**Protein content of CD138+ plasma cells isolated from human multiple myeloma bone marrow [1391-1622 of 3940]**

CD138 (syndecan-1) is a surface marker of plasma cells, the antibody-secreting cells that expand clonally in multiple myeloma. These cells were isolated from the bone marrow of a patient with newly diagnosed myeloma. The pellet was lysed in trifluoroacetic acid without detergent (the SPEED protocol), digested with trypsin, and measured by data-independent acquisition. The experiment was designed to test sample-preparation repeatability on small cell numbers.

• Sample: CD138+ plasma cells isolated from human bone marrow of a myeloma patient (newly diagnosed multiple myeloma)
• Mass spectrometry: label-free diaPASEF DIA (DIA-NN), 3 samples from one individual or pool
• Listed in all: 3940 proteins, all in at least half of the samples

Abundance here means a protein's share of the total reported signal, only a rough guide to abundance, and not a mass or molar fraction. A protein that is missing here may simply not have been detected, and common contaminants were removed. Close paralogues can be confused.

rank,gene name,abundance (%)
1391,GMPR2,0.012
1392,ANXA1,0.012
1393,CMBL,0.012
1394,NSUN2,0.012
1395,PALM2AKAP2,0.012
1396,SEPTIN9,0.012
1397,HSD17B8,0.012
1398,DDX23,0.011
1399,GNAS,0.011
1400,MRPS18B,0.011
1401,SYNGR2,0.011
1402,M6PR,0.011
1403,DDX42,0.011
1404,COPS5,0.011
1405,SRSF10,0.011
1406,PLCG2,0.011
1407,PDCD4,0.011
1408,ECI2,0.011
1409,USP7,0.011
1410,ACP2,0.011
1411,C11orf98,0.011
1412,PLPBP,0.011
1413,DPY30,0.011
1414,GGACT,0.011
1415,CSDE1,0.011
1416,IST1,0.011
1417,COPS4,0.011
1418,GYG1,0.011
1419,GMPPA,0.011
1420,CCDC124,0.011
1421,TPP2,0.011
1422,DOCK2,0.011
1423,SNX2,0.011
1424,PSMB3,0.011
1425,BID,0.011
1426,ZC3H15,0.011
1427,BPI,0.011
1428,IGHG2,0.011
1429,SNRNP40,0.011
1430,PAM16,0.011
1431,UBA5,0.011
1432,MTRES1,0.011
1433,ACIN1,0.011
1434,TXNRD2,0.011
1435,ALAD,0.011
1436,NTMT1,0.011
1437,COPS6,0.011
1438,MRPS30,0.011
1439,PPP1CC,0.011
1440,NPEPPS,0.011
1441,GHDC,0.011
1442,ACOT2,0.011
1443,CHERP,0.011
1444,PAPSS1,0.011
1445,SLC3A2,0.011
1446,SERPINB6,0.011
1447,AUH,0.011
1448,NPLOC4,0.011
1449,EPX,0.011
1450,CCT7,0.011
1451,ELMO1,0.011
1452,PSMD14,0.011
1453,SMARCA5,0.011
1454,CCDC51,0.011
1455,NDUFB6,0.011
1456,MSI2,0.011
1457,ACTR2,0.011
1458,FMNL1,0.011
1459,TIMM8A,0.011
1460,ZNF207,0.011
1461,ANP32E,0.011
1462,DSP,0.011
1463,SLTM,0.011
1464,RANBP1,0.011
1465,NDUFB3,0.011
1466,DCTN1,0.011
1467,NMT1,0.011
1468,SH3BGRL,0.011
1469,MRPL39,0.011
1470,PEF1,0.011
1471,PGAM5,0.011
1472,UBE2G1,0.011
1473,ACLY,0.011
1474,COX7C,0.011
1475,MAP2K1,0.011
1476,MT-CO2,0.011
1477,LIG3,0.011
1478,EIF3M,0.011
1479,KIF5B,0.011
1480,PPOX,0.011
1481,QSOX2,0.011
1482,PNN,0.011
1483,SFXN4,0.011
1484,PREP,0.011
1485,IPO5,0.011
1486,MARCKSL1,0.011
1487,RPF2,0.011
1488,UBA6,0.011
1489,GLG1,0.011
1490,UBE3A,0.011
1491,FNDC3B,0.011
1492,PDHX,0.011
1493,GALT,0.011
1494,APPL1,0.011
1495,PTPA,0.01
1496,MCC,0.01
1497,DARS2,0.01
1498,RNPS1,0.01
1499,RUFY1,0.01
1500,KRR1,0.01
1501,FDXR,0.01
1502,MRPL58,0.01
1503,CD74,0.01
1504,MRPL3,0.01
1505,PFDN1,0.01
1506,PNKP,0.01
1507,GOSR2,0.01
1508,DNAJC8,0.01
1509,MTHFS,0.01
1510,SCO2,0.01
1511,CPOX,0.01
1512,ACOT9,0.01
1513,SNX5,0.01
1514,EPN1,0.01
1515,TMED5,0.01
1516,ASDURF,0.01
1517,PRPF40A,0.01
1518,DUT,0.01
1519,FKBP5,0.01
1520,GDI1,0.01
1521,GCAT,0.01
1522,STX7,0.01
1523,ARHGEF2,0.01
1524,NHLRC2,0.01
1525,ATAD3B,0.01
1526,TSN,0.01
1527,THG1L,0.01
1528,ODR4,0.01
1529,EXOSC4,0.01
1530,CORO1C,0.01
1531,CASP1,0.01
1532,POR,0.01
1533,SEC16A,0.01
1534,ARL6IP5,0.01
1535,OS9,0.01
1536,CLASP2,0.01
1537,ILVBL,0.01
1538,AP2M1,0.01
1539,HCCS,0.01
1540,CEPT1,0.01
1541,PPP1R2,0.01
1542,RAB21,0.01
1543,UBQLN1,0.01
1544,TBCE,0.0099
1545,SEC13,0.0099
1546,PBXIP1,0.0099
1547,ABHD11,0.0099
1548,NDUFAF3,0.0099
1549,FDX2,0.0099
1550,HSPA13,0.0099
1551,CELF2,0.0099
1552,GBE1,0.0099
1553,DAP3,0.0099
1554,HDGFL2,0.0099
1555,ITPR2,0.0099
1556,NDUFS5,0.0099
1557,COPS7B,0.0099
1558,ICAM1,0.0099
1559,PNPT1,0.0099
1560,ACSF3,0.0099
1561,CSNK2A1,0.0098
1562,PFDN5,0.0098
1563,ARHGAP45,0.0098
1564,UBE2I,0.0098
1565,ELOF1,0.0098
1566,FASN,0.0098
1567,COASY,0.0098
1568,CCS,0.0098
1569,PRPF4,0.0098
1570,LACTB2,0.0098
1571,EIF2A,0.0098
1572,KYAT3,0.0098
1573,ACADSB,0.0098
1574,IKZF1,0.0098
1575,PCNP,0.0097
1576,AIP,0.0097
1577,ECPAS,0.0097
1578,HPCAL1,0.0097
1579,EIF4A3,0.0097
1580,TTR,0.0097
1581,MMAB,0.0097
1582,IDI1,0.0096
1583,MRPL47,0.0096
1584,BMI1,0.0096
1585,TATDN1,0.0096
1586,ESD,0.0096
1587,SNX3,0.0096
1588,ARFGAP2,0.0096
1589,NSA2,0.0095
1590,PPP6C,0.0095
1591,SERF2,0.0095
1592,TMX3,0.0095
1593,CD55,0.0095
1594,MYCBP,0.0095
1595,UQCC2,0.0095
1596,TNS3,0.0095
1597,EML2,0.0095
1598,DENR,0.0095
1599,METTL1,0.0095
1600,MRPS12,0.0095
1601,COA1,0.0095
1602,TAOK3,0.0094
1603,NFS1,0.0094
1604,TSG101,0.0094
1605,POFUT1,0.0094
1606,ISCU,0.0094
1607,NUP35,0.0094
1608,NT5DC1,0.0094
1609,ACY1,0.0094
1610,PSMB9,0.0094
1611,DCLK1,0.0094
1612,APOBEC3C,0.0094
1613,RAB2A,0.0094
1614,APOOL,0.0094
1615,PIP4K2C,0.0094
1616,FN3KRP,0.0094
1617,CCDC90B,0.0094
1618,NENF,0.0094
1619,APOA1,0.0094
1620,PSME3,0.0093
1621,GRWD1,0.0093
1622,UBE2M,0.0093